## Rattus norvegicus Ubiquitin carboxyl-terminal hydrolase 8 (Usp8)

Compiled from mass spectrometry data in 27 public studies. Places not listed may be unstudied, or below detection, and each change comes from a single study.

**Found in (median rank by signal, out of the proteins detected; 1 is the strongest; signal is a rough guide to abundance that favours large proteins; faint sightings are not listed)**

spermatids — rank 580 of 4200 (1 study)
spermatocytes — rank 740 of 4300 (1 study)
frontal cortex — rank 1600 of 6700 (1 study)
oligodendrocyte precursor cells — rank 1200 of 3400 (1 study)
neurointermediate lobe of pituitary — rank 1800 of 7400 (2 studies, 1600 to 2100)
trigeminal ganglion — rank 1500 of 4800 (1 study)
Sertoli cells — rank 1500 of 4400 (1 study)
hippocampus — rank 2500 of 8000 (3 studies, 2300 to 4300)
cerebellar white matter — rank 2100 of 4900 (1 study)
spinal cord — rank 2700 of 6700 (2 studies, 2500 to 2900)
liver — rank 2000 of 3500 (3 studies, 1900 to 4200)
heart primordium — rank 2800 of 7200 (1 study)
kidney — rank 3200 of 7600 (2 studies, 3000 to 3300)
heart — rank 2800 of 5500 (2 studies, 1100 to 4500)
testis — rank 2800 of 5600 (1 study)
cerebellum molecular layer — rank 2800 of 5100 (1 study)
PC12 cells — rank 2700 of 3900 (1 study)
primitive heart tube — rank 3700 of 7100 (1 study)
cultured neuronal cells — rank 4000 of 6300 (1 study)
NR8383 cells — rank 3900 of 6000 (1 study)
INS-1E cells — rank 5800 of 10000 (1 study)
bone marrow mesenchymal stromal cells — rank 5000 of 7300 (1 study)

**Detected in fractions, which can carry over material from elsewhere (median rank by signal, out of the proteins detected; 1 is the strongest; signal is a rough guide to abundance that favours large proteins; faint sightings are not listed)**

frontal cortex, synaptosomes — rank 1800 of 6700 (1 study)

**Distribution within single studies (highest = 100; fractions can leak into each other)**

fractions of INS-1E cells: cytoplasm 100, whole 25, membranes 5, nucleus 5

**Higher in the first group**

left ventricular myocardium of adult male Sprague-Dawley rats | 4 h after 13.5 min ischemia-reperfusion vs early time point, without preconditioning | 1.4× (n=8)

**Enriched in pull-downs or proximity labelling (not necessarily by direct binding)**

GST-14-3-3 epsilon pull-downs from cortical neuron lysate of embryonic rats | wild-type 14-3-3 pull-down vs K49E mutant 14-3-3 pull-down, both with vehicle | quantified only in WT vehicle (n=3)

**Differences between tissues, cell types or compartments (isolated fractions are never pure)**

Rattus norvegicus INS-1E cells | cytoplasm vs total lysate | 3.1× higher (n=3)
Rattus norvegicus | testis vs kidney | 2.4× higher (n=4)